**Nrdc – Nardilysin in Rattus norvegicus**

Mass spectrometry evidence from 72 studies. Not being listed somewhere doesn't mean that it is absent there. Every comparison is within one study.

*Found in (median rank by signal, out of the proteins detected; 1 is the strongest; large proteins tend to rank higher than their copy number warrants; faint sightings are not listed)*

spermatids [no. 180 of 4200 (1 study)]
spermatocytes [no. 290 of 4300 (1 study)]
testis [no. 300 of 3000 (4 studies, 210 to 520)]
cortical neurons [no. 620 of 4700 (1 study)]
PC12 cells [no. 630 of 3600 (3 studies, 490 to 2000)]
primitive heart tube [no. 920 of 7100 (1 study)]
INS-1 832/13 cells [no. 640 of 3200 (1 study)]
heart primordium [no. 1000 of 7200 (1 study)]
Sertoli cells [no. 810 of 4400 (1 study)]
lateral septum [no. 830 of 3800 (1 study)]
neurointermediate lobe of pituitary [no. 1200 of 7000 (1 study)]
thymus [no. 880 of 3800 (1 study)]
INS-1 cells [no. 1000 of 5000 (1 study)]
frontal cortex [no. 1200 of 5800 (2 studies, 1100 to 1200)]
left atrium [no. 1200 of 5600 (1 study)]
cardiomyocytes [no. 980 of 3500 (4 studies, 860 to 2000)]
astrocytes [no. 1000 of 3700 (1 study)]
right atrium [no. 1300 of 5700 (1 study)]
INS-1E cells [no. 1400 of 6300 (2 studies, 1200 to 1600)]
cultured neuronal cells [no. 1400 of 6300 (1 study)]
RCS cells [no. 1200 of 3400 (1 study)]
C6 cells [no. 750 of 1300 (1 study)]
left ventricle [no. 1500 of 5400 (1 study)]
prostate [no. 1300 of 3900 (1 study)]
cardiac fibroblasts [no. 1100 of 2800 (1 study)]
oligodendrocyte precursor cells [no. 1300 of 3400 (1 study)]
right ventricle [no. 1600 of 5300 (1 study)]
NR8383 macrophages [no. 800 of 1300 (1 study)]
NR8383 cells [no. 1700 of 6000 (1 study)]
heart ventricle [no. 1100 of 2100 (1 study)]
heart left ventricle [no. 1500 of 3400 (3 studies, 1400 to 1700)]
kidney [no. 2000 of 5100 (5 studies, 1500 to 2700)]
hippocampus [no. 2200 of 5600 (5 studies, 1000 to 3300)]
cardiomyocyte-neuron co-culture [no. 1500 of 2500 (1 study)]
trigeminal ganglion [no. 2100 of 4800 (1 study)]
spleen [no. 1600 of 2600 (1 study)]
heart [no. 2100 of 4400 (7 studies, 1200 to 2600)]
brain [no. 1900 of 3300 (5 studies, 540 to 2300)]
liver [no. 1900 of 3500 (9 studies, middle half 1600 to 2400)]
medial prefrontal cortex [no. 2200 of 4500 (1 study)]
medial amygdala [no. 2200 of 4500 (1 study)]
lung [no. 2400 of 5100 (3 studies, 1600 to 2400)]
cerebellum molecular layer [no. 2400 of 5100 (1 study)]
submandibular gland [no. 2500 of 4700 (1 study)]
skeletal muscle [no. 2200 of 3400 (1 study)]
cerebellar white matter [no. 2600 of 4900 (1 study)]
spinal cord [no. 2900 of 5700 (4 studies, 2000 to 4500)]
kidney tubules [no. 3200 of 5900 (1 study)]
nucleus accumbens [no. 3300 of 5900 (2 studies, 3100 to 3500)]
glomerulus [no. 3700 of 6200 (1 study)]
bone marrow mesenchymal stromal cells [no. 4700 of 7300 (1 study)]

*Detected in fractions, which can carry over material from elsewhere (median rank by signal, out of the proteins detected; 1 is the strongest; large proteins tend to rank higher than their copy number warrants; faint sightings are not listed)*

INS-1E cells, cytoplasm [no. 760 of 6800 (1 study)]
cultured neurons, membranes [no. 680 of 2300 (1 study)]
frontal cortex, synaptosomes [no. 1400 of 6700 (1 study)]

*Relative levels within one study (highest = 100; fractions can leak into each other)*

testis 100, heart 7, brain 6, lung 6, down to kidney 4
testis 100, lung 9, skeletal muscle 9, kidney 8
fractions of INS-1E cells: cytoplasm 100, whole 31, nucleus 2, membranes 2

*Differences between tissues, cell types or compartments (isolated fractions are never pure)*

cytoplasm vs total lysate — Rattus norvegicus INS-1E cells — 2.5x higher (n=3)
membrane fraction vs total lysate — Rattus norvegicus INS-1E cells — 21x lower (n=3)
nucleus vs total lysate — Rattus norvegicus INS-1E cells — 17x lower (n=3)
testis vs liver, both fresh frozen — Rattus norvegicus — 21x higher (n=4)
testis vs kidney — Rattus norvegicus — 12x higher (n=4)

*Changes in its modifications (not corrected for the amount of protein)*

S85 phosphorylation (P47245): hyperosmotic stress vs untreated — differentiated rat L6 myotubes — 1.6x higher (n=3)